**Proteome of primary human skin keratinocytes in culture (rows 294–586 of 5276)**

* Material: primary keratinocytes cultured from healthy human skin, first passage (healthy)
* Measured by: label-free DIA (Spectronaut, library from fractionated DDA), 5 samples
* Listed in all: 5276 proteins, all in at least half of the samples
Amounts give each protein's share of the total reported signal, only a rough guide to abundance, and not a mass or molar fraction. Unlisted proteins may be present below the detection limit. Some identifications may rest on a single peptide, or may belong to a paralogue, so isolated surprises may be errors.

* TGFBR2 [P37173]: 400 ppm
* MSN [P26038]: 400 ppm
* RBMX [P38159]: 390 ppm
* MORC3 [Q14149]: 390 ppm
* TAF15 [Q92804]: 390 ppm
* CAPN2 [P17655]: 390 ppm
* GARS1 [P41250]: 390 ppm
* TUBB6 [Q9BUF5]: 390 ppm
* KRT10 [P13645]: 390 ppm
* CHD5 [Q8TDI0]: 390 ppm
* RPL7A [P62424]: 390 ppm
* RPS27L [Q71UM5]: 390 ppm
* GANAB [Q14697]: 390 ppm
* CKAP4 [Q07065]: 390 ppm
* UBA52 [M0R2S1]: 380 ppm, detected in 4 of 5
* RPL36A [P83881]: 380 ppm
* FUS [P35637]: 380 ppm
* RPL15 [P61313]: 380 ppm
* RPS24 [P62847]: 380 ppm
* SLC7A5 [Q01650]: 380 ppm
* RPS20 [P60866]: 380 ppm
* RPS10 [P46783]: 380 ppm
* TRIM29 [Q14134]: 380 ppm
* GDI2 [P50395]: 380 ppm
* HBG1 [P69891]: 370 ppm
* H2AC4/H2AC25/H2AC6 [P04908]: 370 ppm
* MAP4 [E7EVA0]: 370 ppm
* HADHB [P55084]: 370 ppm
* PRDX4 [Q13162]: 370 ppm
* RPS13 [P62277]: 370 ppm
* SNRPE [P62304]: 370 ppm
* LAMB3 [Q13751]: 370 ppm
* PTGES3 [Q15185]: 370 ppm
* ARPC4 [P59998]: 360 ppm
* NPC2 [P61916]: 360 ppm
* SIPA1 [Q96FS4]: 360 ppm
* ATP5PD [O75947]: 360 ppm
* RPS4Y1 [P22090]: 360 ppm
* PHGDH [O43175]: 360 ppm
* YWHAB [P31946]: 360 ppm
* HNRNPAB [Q99729]: 350 ppm
* CPNE3 [O75131]: 350 ppm
* PA2G4 [Q9UQ80]: 350 ppm
* OAT [P04181]: 350 ppm
* ANXA8 [P13928]: 350 ppm
* C2CD3 [Q4AC94]: 350 ppm
* KRT79 [Q5XKE5]: 350 ppm
* SUB1 [P53999]: 350 ppm
* RPS4X [P62701]: 350 ppm
* SFXN1 [Q9H9B4]: 350 ppm
* SLC2A1 [P11166]: 340 ppm
* CANX [P27824]: 340 ppm
* STOML2 [Q9UJZ1]: 340 ppm
* IGSF1 [Q8N6C5]: 340 ppm
* SUCLG1 [P53597]: 340 ppm
* DHX9 [Q08211]: 340 ppm
* MGST1 [P10620]: 340 ppm
* KRT73 [Q86Y46]: 340 ppm
* CTNNBL1 [Q8WYA6]: 340 ppm
* PGRMC1 [O00264]: 330 ppm
* CAST [P20810]: 330 ppm
* LIMA1 [Q9UHB6]: 330 ppm
* SEC61B [P60468]: 330 ppm
* RPS19 [P39019]: 330 ppm
* DDX39B [Q13838]: 330 ppm
* MACROH2A1 [O75367]: 330 ppm
* PCBP1 [Q15365]: 330 ppm
* JPT2 [Q9H910]: 330 ppm
* NSDHL [Q15738]: 330 ppm
* ATP5MF-PTCD1 [G3V325]: 330 ppm
* MGST2 [Q99735]: 330 ppm
* H2AC21 [Q8IUE6]: 330 ppm
* SCD [O00767]: 330 ppm
* MT-ATP8 [P03928]: 330 ppm
* RPS14 [P62263]: 330 ppm
* EIF5A [P63241]: 330 ppm
* TXN [P10599]: 330 ppm
* CAVIN1 [Q6NZI2]: 320 ppm
* FDPS [P14324]: 320 ppm
* SDHA [P31040]: 320 ppm
* HNRNPA3 [P51991]: 320 ppm
* OCIAD2 [Q56VL3]: 320 ppm
* CTNNA1 [P35221]: 320 ppm
* KHSRP [Q92945]: 320 ppm
* MYH11 [P35749]: 310 ppm
* ZMIZ1 [Q9ULJ6]: 310 ppm
* ABLIM3 [O94929]: 310 ppm
* RPL30 [P62888]: 310 ppm
* PPP2CB [P62714]: 310 ppm
* KRT36 [O76013]: 310 ppm
* PABPC1 [P11940]: 310 ppm
* TALDO1 [P37837]: 310 ppm
* NEDD8 [Q15843]: 310 ppm
* RPS3 [P23396]: 310 ppm
* S100A9 [P06702]: 310 ppm
* PGK1 [P00558]: 310 ppm
* KRT6C [P48668]: 310 ppm, detected in 4 of 5
* LAD1 [O00515]: 310 ppm
* GNG12 [Q9UBI6]: 310 ppm
* EZR [P15311]: 300 ppm
* CROCC [Q5TZA2]: 300 ppm
* MAPK1IP1L [Q8NDC0]: 300 ppm
* DAD1 [P61803]: 300 ppm
* ACO2 [Q99798]: 300 ppm
* MACF1 [H3BPE1]: 300 ppm
* TOMM22 [Q9NS69]: 300 ppm
* P4HB [P07237]: 300 ppm
* IQGAP1 [P46940]: 290 ppm
* DECR1 [Q16698]: 290 ppm
* SRSF2 [Q01130]: 290 ppm
* ATP5F1D [P30049]: 290 ppm
* UPP1 [Q16831]: 290 ppm
* ITGB6 [P18564]: 290 ppm
* MOGS [Q13724]: 290 ppm
* RPL3 [P39023]: 290 ppm
* KHDRBS1 [Q07666]: 290 ppm
* ZFHX3 [Q15911]: 290 ppm
* PSMB2 [P49721]: 290 ppm
* TADA2A [O75478]: 290 ppm
* SH3BGRL3 [Q9H299]: 290 ppm
* SYPL1 [Q16563]: 290 ppm
* COX4I1 [P13073]: 290 ppm
* STMN1 [P16949]: 290 ppm
* CCT3 [P49368]: 280 ppm
* ANP32A [P39687]: 280 ppm
* ETFA [P13804]: 280 ppm
* RPL27 [P61353]: 280 ppm
* ATP5PO [P48047]: 280 ppm
* HMGB3 [O15347]: 280 ppm
* CSTB [P04080]: 280 ppm
* SND1 [Q7KZF4]: 280 ppm
* HADHA [P40939]: 270 ppm
* TCP1 [P17987]: 270 ppm
* DLST [P36957]: 270 ppm
* RPL11 [P62913]: 270 ppm
* LMAN2 [Q12907]: 270 ppm
* PSMC1 [P62191]: 270 ppm
* HNRNPC [P07910]: 270 ppm
* RHOC [P08134]: 270 ppm
* LAMA3 [Q16787]: 270 ppm
* DYNC2H1 [Q8NCM8]: 270 ppm
* ARPC3 [O15145]: 270 ppm
* TMLHE [Q9NVH6]: 260 ppm, detected in 4 of 5
* PEDS1-UBE2V1 [I3L0A0]: 260 ppm
* SRI [P30626]: 260 ppm
* FDFT1 [P37268]: 260 ppm
* PDHB [P11177]: 260 ppm
* LGALS3 [P17931]: 260 ppm
* MTHFD1 [P11586]: 260 ppm
* TUBB8 [Q3ZCM7]: 260 ppm
* ACSL3 [O95573]: 260 ppm
* HYOU1 [Q9Y4L1]: 260 ppm
* KRT85 [P78386]: 260 ppm
* ARPC1B [O15143]: 260 ppm
* SELENOI [Q9C0D9]: 260 ppm
* PPA1 [Q15181]: 250 ppm
* COX7A2 [P14406]: 250 ppm
* ANXA7 [P20073]: 250 ppm
* GOLGA7B [Q2TAP0]: 250 ppm
* ARL8A [Q96BM9]: 250 ppm
* ST13 [P50502]: 250 ppm
* PABPN1 [Q86U42]: 250 ppm, detected in 4 of 5
* CD9 [P21926]: 250 ppm
* TUBB2A [Q13885]: 250 ppm
* CKMT1A [P12532]: 250 ppm
* DDX21 [Q9NR30]: 250 ppm
* H3C15 [Q71DI3]: 250 ppm, detected in 4 of 5
* TMOD3 [Q9NYL9]: 250 ppm
* AEBP1 [Q8IUX7]: 250 ppm
* DHCR7 [Q9UBM7]: 250 ppm
* COPZ1 [P61923]: 250 ppm
* PKP3 [Q9Y446]: 250 ppm
* GNB2 [P62879]: 250 ppm
* DDX1 [Q92499]: 240 ppm
* HNRNPH3 [P31942]: 240 ppm
* SCP2 [P22307]: 240 ppm
* CCT2 [P78371]: 240 ppm
* RRM2 [P31350]: 240 ppm, detected in 4 of 5
* PGD [P52209]: 240 ppm
* HSPA4 [P34932]: 240 ppm
* FMN1 [Q68DA7]: 240 ppm
* PRMT1 [Q99873]: 240 ppm
* PDHA1 [P08559]: 240 ppm
* YWHAQ [P27348]: 240 ppm
* SRSF9 [Q13242]: 240 ppm
* HNRNPDL [O14979]: 240 ppm
* C1QBP [Q07021]: 240 ppm
* EIF2S1 [P05198]: 240 ppm
* RAB6A [P20340]: 240 ppm
* GSTO1 [P78417]: 240 ppm
* RTN3 [O95197]: 240 ppm
* NT5E [P21589]: 240 ppm
* TMEM43 [Q9BTV4]: 240 ppm
* SSRP1 [Q08945]: 240 ppm
* GRN [P28799]: 240 ppm
* VCL [P18206]: 240 ppm
* GNB1 [P62873]: 240 ppm
* AKAP11 [Q9UKA4]: 240 ppm, detected in 4 of 5
* HPS5 [Q9UPZ3]: 240 ppm, detected in 3 of 5
* MVP [Q14764]: 240 ppm
* ATP5ME [P56385]: 240 ppm
* SARNP [P82979]: 230 ppm
* APOO [Q9BUR5]: 230 ppm, detected in 4 of 5
* ARCN1 [P48444]: 230 ppm
* C16orf86 [Q6ZW13]: 230 ppm
* KPNB1 [Q14974]: 230 ppm
* TMPO [G5E972]: 230 ppm
* AARS1 [P49588]: 230 ppm
* PC [P11498]: 230 ppm
* TMED9 [Q9BVK6]: 230 ppm
* CTNNB1 [P35222]: 230 ppm
* SEC61G [P60059]: 230 ppm
* PSMD11 [O00231]: 230 ppm
* RPL38 [P63173]: 230 ppm
* SPRR1A [P35321]: 230 ppm
* CNN2 [Q99439]: 230 ppm
* ERP44 [Q9BS26]: 230 ppm
* TOP1 [P11387]: 230 ppm
* FKBP1A [P62942]: 230 ppm
* RNH1 [P13489]: 230 ppm
* RAB5C [P51148]: 230 ppm
* HMOX2 [P30519]: 230 ppm
* U2AF1 [Q01081]: 230 ppm
* CLTB [P09497]: 230 ppm
* CYB5R1 [Q9UHQ9]: 230 ppm
* STMN2 [Q93045]: 230 ppm
* MYOF [Q9NZM1]: 230 ppm
* CYCS [P99999]: 230 ppm
* RTN4 [Q9NQC3]: 230 ppm
* PSMA3 [P25788]: 230 ppm
* MFSD12 [Q6NUT3]: 230 ppm
* TSPO [P30536]: 230 ppm
* GNAI2 [P04899]: 230 ppm
* COL17A1 [Q9UMD9]: 220 ppm
* DCTN2 [Q13561]: 220 ppm
* RPS7 [P62081]: 220 ppm
* HMGB1 [P09429]: 220 ppm
* ITGA3 [P26006]: 220 ppm
* RNF13 [O43567]: 220 ppm, detected in 4 of 5
* PYGL [P06737]: 220 ppm
* IRAG2 [A0A1B0GU45]: 220 ppm, detected in 4 of 5
* RAB11B [Q15907]: 220 ppm
* DHCR24 [Q15392]: 220 ppm
* TAGLN3 [Q9UI15]: 220 ppm
* LTF [P02788]: 220 ppm
* SSBP1 [Q04837]: 220 ppm
* BSG [P35613]: 220 ppm
* FBH1 [Q8NFZ0]: 220 ppm, detected in 4 of 5
* PYM1 [Q9BRP8]: 220 ppm
* RAB18 [Q9NP72]: 220 ppm
* SSR4 [P51571]: 220 ppm
* PSMA5 [P28066]: 220 ppm
* SRRM2 [Q9UQ35]: 220 ppm
* CYB5R3 [P00387]: 220 ppm
* SF3B2 [Q13435]: 220 ppm
* LTA4H [P09960]: 220 ppm
* RPL17 [P18621]: 220 ppm
* COPA [P53621]: 220 ppm
* GLO1 [Q04760]: 220 ppm
* FERMT1 [Q9BQL6]: 220 ppm
* NOP56 [O00567]: 220 ppm
* PCNA [P12004]: 220 ppm
* RPL10 [P27635]: 220 ppm
* ILF3 [Q12906]: 210 ppm
* MYO1B [O43795]: 210 ppm
* GSTK1 [Q9Y2Q3]: 210 ppm
* KDM2A [Q9Y2K7]: 210 ppm
* LMNB2 [Q03252]: 210 ppm
* DYNC1H1 [Q14204]: 210 ppm
* BCAP31 [P51572]: 210 ppm
* HSPA1A/HSPA1B [P0DMV8]: 210 ppm
* GM2A [P17900]: 210 ppm
* IQGAP2 [Q13576]: 210 ppm
* CUTA [O60888]: 210 ppm
* MYO1C [O00159]: 210 ppm
* SNRPD3 [P62318]: 210 ppm
* RPL18A [Q02543]: 210 ppm
* RANBP1 [P43487]: 210 ppm
* RPL28 [P46779]: 210 ppm
* MATR3 [P43243]: 210 ppm
* JUP [P14923]: 210 ppm
* CYB5B [O43169]: 210 ppm
* SUMO2 [P61956]: 210 ppm
* EMD [P50402]: 210 ppm
* PRKDC [P78527]: 210 ppm
* NDRG1 [Q92597]: 210 ppm
* GNAI1 [P63096]: 210 ppm
* G3BP1 [Q13283]: 200 ppm
* UQCRC1 [P31930]: 200 ppm
* PRKCSH [K7ELL7]: 200 ppm
* PSMA4 [P25789]: 200 ppm
* IDE [P14735]: 200 ppm
* PPA2 [Q9H2U2]: 200 ppm